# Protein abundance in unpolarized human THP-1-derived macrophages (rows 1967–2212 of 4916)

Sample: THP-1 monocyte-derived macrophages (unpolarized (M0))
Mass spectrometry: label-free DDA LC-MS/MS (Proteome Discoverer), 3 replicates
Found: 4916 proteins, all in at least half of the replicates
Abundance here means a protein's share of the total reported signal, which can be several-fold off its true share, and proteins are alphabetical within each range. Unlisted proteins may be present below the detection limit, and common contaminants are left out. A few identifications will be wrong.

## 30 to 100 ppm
ACADS [P16219]; ACAP2 [Q15057]; ACOT9 [Q9Y305]; ACP3 [P15309]; ADAM17 [P78536]; ANKRD44 [Q8N8A2]; AP3S1 [Q92572]; APPL1 [Q9UKG1]; AQR [O60306]; ARHGAP30 [Q7Z6I6]; ARID1A [O14497]; ARL6IP5 [O75915]; ARRB1 [P49407]; ATP2B4 [P23634]; AUP1 [Q9Y679]; BAZ1A [Q9NRL2]; BCAS2 [O75934]; BCL2L13 [Q9BXK5]; BRCC3 [P46736].
BRI3BP [Q8WY22]; BRK1 [Q8WUW1]; C11orf98 [E9PRG8]; C3 [P01024]; CCDC88A [Q3V6T2]; CD209 [Q9NNX6]; CDC73 [Q6P1J9]; CDKN2C [P42773]; CHMP1A [Q9HD42]; CHMP2A [O43633]; CHTOP [Q9Y3Y2]; CIAO1 [O76071]; CIRBP [Q14011]; CLNS1A [P54105]; COA7 [Q96BR5]; COL6A1 [P12109]; COPG2 [Q9UBF2]; COPS6 [Q7L5N1]; COX20 [Q5RI15].
CPSF1 [Q10570]; CPSF3 [Q9UKF6]; CRELD2 [Q6UXH1]; CSNK1G2 [P78368]; CSTF1 [Q05048]; CSTF3 [Q12996]; CYBA [P13498]; CYTH4 [Q9UIA0]; CZIB [Q9NWV4]; DAP3 [P51398]; DCK [P27707]; DCUN1D1 [Q96GG9]; DCXR [Q7Z4W1]; DDX23 [Q9BUQ8]; DDX27 [Q96GQ7]; DDX54 [Q8TDD1]; DEF6 [Q9H4E7]; DERL1 [Q9BUN8]; DHCR7 [Q9UBM7].
DIABLO [Q9NR28]; DIAPH2 [O60879]; DNAJC1 [Q96KC8]; DNAJC9 [Q8WXX5]; DOCK11 [Q5JSL3]; EIF2B4 [Q9UI10]; EPN1 [Q9Y6I3]; EXOSC10 [Q01780]; FAM3C [Q92520]; FAM98B [Q52LJ0]; FCGR1A [P12314]; FIP1L1 [Q6UN15]; FKBP8 [Q14318]; FTH1 [P02794]; GAMT [Q14353]; GBP2 [P32456]; GLB1 [P16278]; GLRX5 [Q86SX6]; GLYR1 [Q49A26].
GNA13 [Q14344]; GORASP2 [Q9H8Y8]; GPS1 [Q13098]; GPX7 [Q96SL4]; GRSF1 [Q12849]; HABP2 [Q14520]; HDAC2 [Q92769]; HDGFL2 [Q7Z4V5]; HDHD5 [Q9BXW7]; HEATR1 [Q9H583]; HINT2 [Q9BX68]; HMGCL [P35914]; HOMER3 [Q9NSC5]; HS2ST1 [Q7LGA3]; HSPA4L [O95757]; IFI35 [P80217]; IK [Q13123]; IMPA2 [O14732]; INTS13 [Q9NVM9].
INTS3 [Q68E01]; IVD [P26440]; KCTD12 [Q96CX2]; KDM3B [Q7LBC6]; KDSR [Q06136]; KIF2A [O00139]; KPNA2 [P52292]; LAMTOR2 [Q9Y2Q5]; LAMTOR3 [Q9UHA4]; LEMD2 [Q8NC56]; LIMK1 [P53667]; LSM7 [Q9UK45]; LYAR [Q9NX58]; LZIC [Q8WZA0]; MAP2K1 [Q02750]; MCFD2 [Q8NI22]; MFSD10 [Q14728]; MGAT1 [P26572]; MRE11 [P49959].
MRPL11 [Q9Y3B7]; MRPL23 [Q16540]; MTMR14 [Q8NCE2]; MX1 [P20591]; NAGA [P17050]; NCF1 [P14598]; NCSTN [Q92542]; NDUFA12 [Q9UI09]; NDUFB11 [Q9NX14]; NDUFS5 [O43920]; NDUFS8 [O00217]; NEDD4 [P46934]; NELFCD [Q8IXH7]; NEMF [O60524]; NFKB1 [P19838]; NMD3 [Q96D46]; NME3 [Q13232]; NOC2L [Q9Y3T9]; NOL6 [Q9H6R4].
NOP16 [Q9Y3C1]; NPTN [Q9Y639]; NRBP1 [Q9UHY1]; NRP1 [O14786]; NSMAF [Q92636]; NT5DC2 [Q9H857]; NT5E [P21589]; NUDT2 [P50583]; NUDT3 [O95989]; NUP54 [Q7Z3B4]; NUP85 [Q9BW27]; OAS2 [P29728]; OAS3 [Q9Y6K5]; OSBPL9 [Q96SU4]; OXSR1 [O95747]; PHF6 [Q8IWS0]; PIK3R1 [P27986]; POFUT1 [Q9H488]; POLDIP3 [Q9BY77].
PPM1F [P49593]; PREB [Q9HCU5]; PRPF31 [Q8WWY3]; PRPF38B [Q5VTL8]; PSMD5 [Q16401]; PSMD9 [O00233]; PTCD3 [Q96EY7]; PTRHD1 [Q6GMV3]; PTTG1IP [P53801]; PUM1 [Q14671]; PXN [P49023]; PYCR2 [Q96C36]; QDPR [P09417]; QNG1 [Q5T6V5]; RAB27A [P51159]; RAB31 [Q13636]; RAB5B [P61020]; RAD23A [P54725]; RBM34 [P42696].
RENBP [P51606]; RFX5 [P48382]; RNASEH2B [Q5TBB1]; RPE [Q96AT9]; RRAGA [Q7L523]; RRP1 [P56182]; S100A8 [P05109]; SAMD9 [Q5K651]; SCAF8 [Q9UPN6]; SDHC [Q99643]; SEC24A [O95486]; SELENOF [O60613]; SELENOH [Q8IZQ5]; SEPHS1 [P49903]; SEPHS2 [Q99611]; SERPINB6 [P35237]; SETD3 [Q86TU7]; SF3B4 [Q15427]; SLC17A5 [Q9NRA2].
SLC25A13 [Q9UJS0]; SLC29A1 [Q99808]; SLC30A7 [Q8NEW0]; SLC66A2 [Q8N2U9]; SLK [Q9H2G2]; SNRPC [P09234]; SPR [P35270]; STAG2 [Q8N3U4]; STK26 [Q9P289]; TACC1 [O75410]; TBC1D13 [Q9NVG8]; TBC1D5 [Q92609]; TFCP2 [Q12800]; TGM2 [P21980]; THOC1 [Q96FV9]; THOC3 [Q96J01]; THOC6 [Q86W42]; THUMPD1 [Q9NXG2]; TIA1 [P31483].
TIMM50 [Q3ZCQ8]; TIMM9 [Q9Y5J7]; TM9SF1 [O15321]; TMED4 [Q7Z7H5]; TNPO3 [Q9Y5L0]; TOMM34 [Q15785]; TOMM5 [Q8N4H5]; TRAPPC12 [Q8WVT3]; TRIP12 [Q14669]; TRMT1L [Q7Z2T5]; TSPO [P30536]; TUBGCP3 [Q96CW5]; TXLNA [P40222]; UBE2Z [Q9H832]; UBE3A [Q05086]; UBL5 [Q9BZL1]; UBTF [P17480]; UFM1 [P61960]; UPF2 [Q9HAU5].
UQCRQ [O14949]; USP10 [Q14694]; UTRN [P46939]; UXS1 [Q8NBZ7]; VAMP7 [P51809]; VPS25 [Q9BRG1]; VPS26B [Q4G0F5]; VPS33B [Q9H267]; WASHC2A [Q641Q2]; WBP2 [Q969T9]; WDR3 [Q9UNX4]; WNK1 [Q9H4A3]; XAB2 [Q9HCS7]; XIRP1 [Q702N8]; YKT6 [O15498]; YLPM1 [P49750]; ZFPL1 [O95159]; ZMAT2 [Q96NC0].